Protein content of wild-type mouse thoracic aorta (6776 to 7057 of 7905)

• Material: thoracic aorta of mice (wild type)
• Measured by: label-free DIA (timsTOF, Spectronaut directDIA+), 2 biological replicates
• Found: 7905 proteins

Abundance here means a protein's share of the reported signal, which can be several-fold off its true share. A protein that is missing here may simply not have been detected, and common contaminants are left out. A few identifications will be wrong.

Gene	Protein	Abundance (ppm)	Detected in
Clk3	Dual specificity protein kinase CLK3	2.4	1/2
Myadml2	Myeloid-associated differentiation marker-like protein 2	2.4	1/2
Parp2	Poly [ADP-ribose] polymerase 2	2.4	2/2
Rtf2	Replication termination factor 2	2.4	2/2
Stard13	StAR-related lipid transfer protein 13	2.4	1/2
Mak16	Protein MAK16 homolog	2.4	2/2
Cep135	Centrosomal protein of 135 kDa	2.4	1/2
Aatf	Protein AATF	2.4	2/2
Mettl21A	Protein N-lysine methyltransferase METTL21A	2.4	2/2
Rwdd4a	RWD domain containing 4A	2.4	1/2
Naa12	N-terminal amino-acid N(alpha)-acetyltransferase NatA	2.4	1/2
Robo1	Roundabout homolog 1	2.4	2/2
Sema4c	Semaphorin-4C	2.4	2/2
Prob1	Proline rich basic protein 1	2.4	1/2
Dhx37	DEAH (Asp-Glu-Ala-His) box polypeptide 37	2.4	2/2
Colec11	Collectin-11	2.4	2/2
Sirt1	NAD-dependent protein deacetylase sirtuin-1	2.4	2/2
Pard6a	Partitioning defective 6 homolog alpha	2.4	1/2
Dis3l	DIS3-like exonuclease 1	2.4	2/2
Xpo6	Exportin-6	2.4	2/2
Serpina7	Thyroxine-binding globulin	2.4	2/2
Telo2	Telomere length regulation protein TEL2 homolog	2.4	1/2
Mup18/Mup6/Mup11	Major urinary protein 18	2.4	1/2
Pgap4	GPI-N-acetylgalactosamine transferase PGAP4	2.4	2/2
Mpp2	MAGUK p55 subfamily member 2	2.4	2/2
Bmper	BMP-binding endothelial regulator protein	2.4	2/2
Ostm1	Osteopetrosis-associated transmembrane protein 1	2.4	2/2
Mpv17l2	Mpv17-like protein 2	2.4	2/2
Chrd	Chordin	2.4	2/2
Ferry3	FERRY endosomal RAB5 effector complex subunit 3	2.4	2/2
Dnal1	Dynein, axonemal, light chain 1	2.4	1/2
Ankrd35	Ankyrin repeat domain 35	2.4	1/2
Fam221a	Protein FAM221A	2.4	2/2
Tm7sf2	Delta(14)-sterol reductase TM7SF2	2.4	2/2
Plekha7	Pleckstrin homology domain-containing family A member 7	2.4	2/2
Dolpp1	Dolichyldiphosphatase 1	2.4	2/2
Sergef	Secretion-regulating guanine nucleotide exchange factor	2.4	2/2
Vma22	Vacuolar ATPase assembly protein VMA22	2.4	2/2
Mapk7	Mitogen-activated protein kinase 7	2.4	1/2
Utp15	U3 small nucleolar RNA-associated protein 15 homolog	2.4	2/2
Epha5	Ephrin type-A receptor 5	2.4	1/2
Surf2	Surfeit locus protein 2	2.3	2/2
Taf1	Transcription initiation factor TFIID subunit 1	2.3	2/2
Nucb2	Nucleobindin-2	2.3	2/2
Brd7	Bromodomain-containing protein 7	2.3	2/2
Usp54	Ubiquitin carboxyl-terminal hydrolase 54	2.3	1/2
Brd2	Bromodomain-containing protein 2	2.3	2/2
Lpcat4	Lysophospholipid acyltransferase LPCAT4	2.3	2/2
Yipf6	Protein YIPF6	2.3	2/2
Mtrfr	Mitochondrial translation release factor in rescue	2.3	2/2
Elp5	Elongator complex protein 5	2.3	1/2
Rbpms2	RNA-binding protein with multiple splicing 2	2.3	2/2
Rps6ka1	Ribosomal protein S6 kinase alpha-1	2.3	2/2
Cnep1r1	Nuclear envelope phosphatase-regulatory subunit 1	2.3	2/2
Ncoa3	Nuclear receptor coactivator 3	2.3	2/2
Atp2a1	Sarcoplasmic/endoplasmic reticulum calcium ATPase 1	2.3	2/2
Tp53bp2	Apoptosis-stimulating of p53 protein 2	2.3	2/2
Taf12	Transcription initiation factor TFIID subunit 12	2.3	1/2
Mmp19	Matrix metalloproteinase-19	2.3	2/2
Tmco3	Transmembrane and coiled-coil domain-containing protein 3	2.3	2/2
Mtrf1l	Peptide chain release factor 1-like, mitochondrial	2.3	1/2
Rpf1	Ribosome production factor 1	2.3	1/2
Zc3h7a	Zinc finger CCCH type containing 7 A	2.3	1/2
Gspt2	Eukaryotic peptide chain release factor GTP-binding subunit ERF3B	2.3	2/2
Osbpl6	Oxysterol-binding protein-related protein 6	2.3	2/2
Nectin3	Nectin-3	2.3	1/2
Cldn5	Claudin-5	2.3	2/2
Ift46	Intraflagellar transport protein 46 homolog	2.3	2/2
Riok3	Serine/threonine-protein kinase RIO3	2.3	2/2
Cript	Cysteine-rich PDZ-binding protein	2.3	1/2
Ccl21a/Ccl21b/Ccl21c	C-C motif chemokine 21a	2.3	2/2
Tma16	Translation machinery-associated protein 16	2.3	1/2
Hps6	BLOC-2 complex member HPS6	2.3	2/2
Tmem126b	Complex I assembly factor TMEM126B, mitochondrial	2.3	2/2
Adgra3	Adhesion G protein-coupled receptor A3	2.3	2/2
Pdcd2	Programmed cell death protein 2	2.3	1/2
Ctsk	Cathepsin K	2.3	1/2
Mtcl2	Microtubule cross-linking factor 2	2.3	2/2
Gdpd5	Glycerophosphodiester phosphodiesterase domain-containing protein 5	2.3	2/2
Tk2	Thymidine kinase 2, mitochondrial	2.3	1/2
Bmi1	Polycomb complex protein BMI-1	2.3	1/2
Znf143	Zinc finger protein 143	2.3	2/2
Morc3	MORC family CW-type zinc finger protein 3	2.3	2/2
Sufu	Suppressor of fused homolog	2.3	2/2
Fbxo42	F-box only protein 42	2.3	1/2
Rsbn1l	Round spermatid basic protein 1-like	2.3	2/2
Sco2	Protein SCO2 homolog, mitochondrial	2.3	1/2
Khdc4	KH homology domain-containing protein 4	2.3	1/2
Lsm5	U6 snRNA-associated Sm-like protein LSm5	2.3	2/2
Frmd5	FERM domain containing 5	2.3	1/2
Camsap1	Calmodulin-regulated spectrin-associated protein 1	2.3	2/2
Man1c1	alpha-1,2-Mannosidase	2.2	1/2
Tarbp2	RISC-loading complex subunit TARBP2	2.2	2/2
Thoc7	THO complex subunit 7 homolog	2.2	2/2
Tmem135	Transmembrane protein 135	2.2	1/2
Ddx20	Probable ATP-dependent RNA helicase DDX20	2.2	2/2
Mettl14	N(6)-adenosine-methyltransferase non-catalytic subunit METTL14	2.2	2/2
Malt1	Mucosa-associated lymphoid tissue lymphoma translocation protein 1 homolog	2.2	2/2
Hbb-b1	Hemoglobin subunit beta-1	2.2	1/2
Il1r1	Interleukin-1 receptor type 1	2.2	2/2
Unc13d	Protein unc-13 homolog D	2.2	2/2
H2-M3	Histocompatibility 2, M region locus 3	2.2	2/2
Ttc8	Tetratricopeptide repeat protein 8	2.2	2/2
Mttp	Microsomal triglyceride transfer protein large subunit	2.2	2/2
Mxra7	Matrix-remodeling-associated protein 7	2.2	2/2
Cmya5	Cardiomyopathy-associated protein 5	2.2	1/2
Cadps	Calcium-dependent secretion activator 1	2.2	1/2
Armcx1	Armadillo repeat-containing X-linked protein 1	2.2	1/2
Arhgap23	Rho GTPase-activating protein 23	2.2	2/2
Parp10	Protein mono-ADP-ribosyltransferase PARP10	2.2	1/2
Upk1b	Uroplakin-1b	2.2	2/2
Hif1an	Hypoxia-inducible factor 1-alpha inhibitor	2.2	1/2
Zkscan1	Zinc finger protein with KRAB and SCAN domains 1	2.2	1/2
Abhd15	Protein ABHD15	2.2	1/2
Custos	Protein CUSTOS	2.2	1/2
Golga1	Golgin subfamily A member 1	2.2	2/2
Tgtp2/Tgtp1	T-cell-specific guanine nucleotide triphosphate-binding protein 2	2.2	2/2
Trnau1ap	tRNA selenocysteine 1-associated protein 1	2.2	2/2
Psme3ip1	PSME3-interacting protein	2.2	1/2
Ccdc12	Coiled-coil domain-containing protein 12	2.2	1/2
Cactin	Splicing factor Cactin	2.2	2/2
Dnase2	Deoxyribonuclease-2-alpha	2.2	2/2
Atm	Serine-protein kinase ATM	2.2	2/2
Thap11	THAP domain-containing protein 11	2.2	1/2
Entpd4	Ectonucleoside triphosphate diphosphohydrolase 4	2.2	2/2
Pan2	PAN2-PAN3 deadenylation complex catalytic subunit Pan2	2.2	2/2
Mcrip1	Mapk-regulated corepressor-interacting protein 1	2.2	2/2
Uck1	Uridine-cytidine kinase 1	2.2	2/2
Pex7	Peroxisomal targeting signal 2 receptor	2.2	2/2
Kcnj15	ATP-sensitive inward rectifier potassium channel 15	2.2	1/2
Nudt8	Mitochondrial coenzyme A diphosphatase NUDT8	2.2	1/2
Brd8	Bromodomain-containing protein 8	2.2	2/2
Ighv2-5	Immunoglobulin heavy variable 2-5	2.2	2/2
Phf23	PHD finger protein 23	2.2	1/2
Gpr89	Golgi pH regulator	2.2	2/2
Med25	Mediator of RNA polymerase II transcription subunit 25	2.2	2/2
Rcor1	REST corepressor 1	2.1	2/2
Dph5	Diphthine methyl ester synthase	2.1	2/2
Phkg2	Phosphorylase b kinase gamma catalytic chain, liver/testis isoform	2.1	2/2
Ptk2b	Protein-tyrosine kinase 2-beta	2.1	2/2
Ift56	Intraflagellar transport protein 56	2.1	2/2
Ces1b	Carboxylic ester hydrolase	2.1	2/2
Lsm3	U6 snRNA-associated Sm-like protein LSm3	2.1	2/2
Ap4s1	AP-4 complex subunit sigma-1	2.1	1/2
Pdcd2	Programmed cell death protein 2	2.1	1/2
Polg	DNA polymerase subunit gamma-1	2.1	2/2
St6galnac4	Alpha-N-acetyl-neuraminyl-2,3-beta-galactosyl-1,3-N-acetyl-galactosaminide alpha-2,6-sialyltransferase	2.1	2/2
Myzap	Myocardial zonula adherens protein	2.1	2/2
Foxj3	Forkhead box protein J3	2.1	2/2
Mvd	Diphosphomevalonate decarboxylase	2.1	2/2
Smyd2	N-lysine methyltransferase SMYD2	2.1	2/2
Rbmx2	RNA-binding motif protein, X-linked 2	2.1	2/2
Dvl1	Segment polarity protein dishevelled homolog DVL-1	2.1	1/2
Rcl1	RNA 3'-terminal phosphate cyclase-like protein	2.1	2/2
Slc1a3	Excitatory amino acid transporter 1	2.1	2/2
P4htm	Transmembrane prolyl 4-hydroxylase	2.1	2/2
Ecd	Protein ecdysoneless homolog	2.1	2/2
Phyhip	Phytanoyl-CoA hydroxylase-interacting protein	2.1	1/2
Nup62	Nuclear pore glycoprotein p62	2.1	1/2
Abcc8	ATP-binding cassette, sub-family C member 8	2.1	1/2
Tlk1	Serine/threonine-protein kinase tousled-like 1	2.1	1/2
Ube2j2	Ubiquitin-conjugating enzyme E2 J2	2.1	2/2
Rnf113a2	Ring finger protein 113A2	2.1	2/2
Angpt4	Angiopoietin-4	2.1	2/2
Snap29	Synaptosomal-associated protein 29	2.1	1/2
Usp20	Ubiquitin carboxyl-terminal hydrolase 20	2.1	1/2
Saa2	Serum amyloid A-2 protein	2.1	1/2
Vcpkmt	Protein N-lysine methyltransferase METTL21D	2.1	2/2
Taf7	Transcription initiation factor TFIID subunit 7	2.1	2/2
Helz	Probable helicase with zinc finger domain	2.1	2/2
Dalrd3	DALR anticodon-binding domain-containing protein 3	2.1	2/2
Cdk19	Cyclin-dependent kinase 19	2.1	2/2
Mgam	Sucrase-isomaltase, intestinal	2.1	2/2
Eif4e3	Eukaryotic translation initiation factor 4E type 3	2.1	1/2
Ighv1-39	Immunoglobulin heavy variable 1-39	2.1	2/2
Bbx	HMG box transcription factor BBX	2.1	1/2
Anapc10	Anaphase-promoting complex subunit 10	2.1	2/2
Mettl27	Methyltransferase like 27	2.1	1/2
Nudt10/Nudt11	Diphosphoinositol polyphosphate phosphohydrolase 3-alpha	2.1	1/2
Polr1a	DNA-directed RNA polymerase I subunit RPA1	2.1	1/2
Stx11	Syntaxin-11	2.1	2/2
Yod1	Ubiquitin thioesterase OTU1	2.1	1/2
Gatm	Glycine amidinotransferase, mitochondrial	2.1	2/2
Fam13c	Protein FAM13C	2.1	1/2
Gps2	G protein pathway suppressor 2	2.1	1/2
Ankrd46	Ankyrin repeat domain-containing protein 46	2.1	1/2
Dmwd	Dystrophia myotonica WD repeat-containing protein	2	2/2
Amn1	Protein AMN1 homolog	2	2/2
Bms1	BMS1 homolog, ribosome assembly protein (Yeast)	2	1/2
Tmtc2	Protein O-mannosyl-transferase TMTC2	2	2/2
Slc12a6	Solute carrier family 12 member 6	2	2/2
Gtf2e1	General transcription factor IIE subunit 1	2	2/2
Igfbp4	Insulin-like growth factor-binding protein 4	2	2/2
Itprip	Inositol 1,4,5-trisphosphate receptor-interacting protein	2	2/2
Xpc	DNA repair protein complementing XP-C cells homolog	2	2/2
Ftsj1	tRNA (cytidine(32)/guanosine(34)-2'-O)-methyltransferase	2	2/2
Minpp1	Multiple inositol polyphosphate phosphatase 1	2	2/2
Slc48a1	Heme transporter HRG1	2	2/2
Mrps10	Mitochondrial ribosomal protein S10	2	1/2
Tbc1d13	TBC1 domain family member 13	2	2/2
Perm1	PGC-1 and ERR-induced regulator in muscle protein 1	2	1/2
Ncbp2as2	Ncbp2 antisense 2 (head to head)	2	1/2
Dxo	Decapping and exoribonuclease protein	2	1/2
Tnni3k	Serine/threonine-protein kinase TNNI3K	2	1/2
Cdc42ep1	Cdc42 effector protein 1	2	2/2
Nol6	Nucleolar protein 6	2	2/2
Chchd1	Small ribosomal subunit protein mS37	2	2/2
Dcbld2	Discoidin, CUB and LCCL domain-containing protein 2	2	2/2
Vrk3	Serine/threonine-protein kinase VRK3	2	2/2
Jag1	Protein jagged-1	2	2/2
Fbp1	Fructose-1,6-bisphosphatase 1	2	1/2
Col8a2	Collagen alpha-2(VIII) chain	2	1/2
Pank1	Pantothenate kinase 1	2	1/2
Nnmt	Nicotinamide N-methyltransferase	2	1/2
Dhx35	Probable ATP-dependent RNA helicase DHX35	2	2/2
Cbx6	Chromobox protein homolog 6	2	1/2
Ccdc43	Coiled-coil domain-containing protein 43	2	2/2
Mrpl34	Large ribosomal subunit protein bL34m	2	2/2
Rgp1	RAB6A-GEF complex partner protein 2	2	2/2
Sugp1	SURP and G-patch domain-containing protein 1	2	1/2
Clock	Circadian locomoter output cycles protein kaput	2	2/2
Avl9	Late secretory pathway protein AVL9 homolog	2	2/2
Nop14	Nucleolar protein 14	2	2/2
Mrps26	Small ribosomal subunit protein mS26	2	1/2
Cacna2d2	Voltage-dependent calcium channel subunit alpha-2/delta-2	2	1/2
Arhgap21	Rho GTPase-activating protein 21	2	2/2
Mthfsd	Methenyltetrahydrofolate synthase domain-containing protein	2	2/2
Kctd16	BTB/POZ domain-containing protein KCTD16	2	2/2
Iqcj-Schip1/Schip1	IQCJ-SCHIP1 readthrough transcript protein	2	1/2
Plin2	Perilipin-2	2	1/2
Mtx3	Metaxin	2	1/2
Rxrb	Retinoic acid receptor RXR-beta	1.9	2/2
Dicer1	Endoribonuclease Dicer	1.9	2/2
Nudt13	NAD(P)H pyrophosphatase NUDT13, mitochondrial	1.9	2/2
Itgal	Integrin alpha-L	1.9	2/2
Sharpin	Sharpin	1.9	1/2
Kdm1b	Lysine-specific histone demethylase 1B	1.9	2/2
Rhbdd2	Rhomboid domain-containing protein 2	1.9	2/2
Dcun1d5	DCN1-like protein 5	1.9	2/2
Kctd17	Kctd17 protein	1.9	2/2
Vav2	Guanine nucleotide exchange factor VAV2	1.9	2/2
Apod	Apolipoprotein D	1.9	1/2
Tcp11l2	T-complex protein 11-like protein 2	1.9	1/2
Plekhh3	Pleckstrin homology domain-containing family H member 3	1.9	2/2
Orai3	Protein orai-3	1.9	2/2
Ncoa7	Nuclear receptor coactivator 7	1.9	2/2
Rnf170	E3 ubiquitin-protein ligase RNF170	1.9	2/2
Arhgap18	Rho GTPase-activating protein 18	1.9	2/2
Znf346	Zinc finger protein 346	1.9	2/2
Prmt7	Protein arginine N-methyltransferase 7	1.9	1/2
Zfyve9	Zinc finger FYVE domain-containing protein 9 splice variant Z2.1	1.9	2/2
Slu7	Pre-mRNA-splicing factor SLU7	1.9	1/2
Lsm14b	Protein LSM14 homolog B	1.9	1/2
Pde6a	Rod cGMP-specific 3',5'-cyclic phosphodiesterase subunit alpha	1.9	1/2
Prrx1	Paired mesoderm homeobox protein 1	1.9	1/2
Utp3	Something about silencing protein 10	1.9	2/2
Tmco6	Transmembrane and coiled-coil domain-containing protein 6	1.9	2/2
Neu3	Sialidase-3	1.9	1/2
Fbxo45	F-box/SPRY domain-containing protein 1	1.9	2/2
Dpcd	Protein DPCD	1.9	2/2
Ino80	Chromatin-remodeling ATPase INO80	1.9	2/2
Mog	Myelin-oligodendrocyte glycoprotein	1.9	1/2
Rc3h2	Roquin-2	1.9	2/2
Armc9	LisH domain-containing protein ARMC9	1.9	2/2
Cthrc1	Collagen triple helix repeat-containing protein 1	1.9	1/2
Terf2	Telomeric repeat-binding factor 2	1.9	2/2
Tmtc4	Protein O-mannosyl-transferase TMTC4	1.9	1/2
Chd1	Chromodomain-helicase-DNA-binding protein 1	1.9	1/2
Syt11	Synaptotagmin-11	1.9	2/2
Ppp1r9a	Protein phosphatase 1, regulatory subunit 9A	1.9	2/2
Ubap2	Ubiquitin-associated protein 2	1.9	2/2
Lmbrd1	Lysosomal cobalamin transport escort protein LMBD1	1.9	2/2
Cps1	Carbamoyl-phosphate synthase [ammonia], mitochondrial	1.9	1/2
Mblac1	Metallo-beta-lactamase domain-containing protein 1	1.9	2/2
Gtf2h4	General transcription factor IIH subunit 4	1.9	2/2
Fem1aa	Protein fem-1 homolog A-A	1.9	1/2
Lrsam1	E3 ubiquitin-protein ligase LRSAM1	1.9	2/2
Zfp362	Zinc finger protein 362	1.9	2/2
Cst6	Cystatin E/M	1.9	2/2
Txlng	Gamma-taxilin	1.9	2/2
Glb1l2	Beta-galactosidase	1.9	2/2
Arid4a	AT-rich interactive domain-containing protein 4A	1.9	2/2